Danio rerio lbr (Delta(14)-sterol reductase LBR)

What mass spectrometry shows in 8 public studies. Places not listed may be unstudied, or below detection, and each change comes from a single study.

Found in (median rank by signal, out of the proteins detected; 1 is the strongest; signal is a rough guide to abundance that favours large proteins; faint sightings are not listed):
- larva; no. 460 of 3700 (2 studies, 360 to 560)
- PAC2 cells; no. 910 of 6400 (1 study)
- atrium; no. 910 of 5300 (1 study)
- endothelial cells; no. 680 of 2000 (1 study)
- ventricle; no. 1700 of 5000 (1 study)
- liver; no. 1900 of 5200 (1 study)
- sperm; no. 2400 of 4700 (1 study)
- larval trunk; no. 3000 of 5700 (1 study)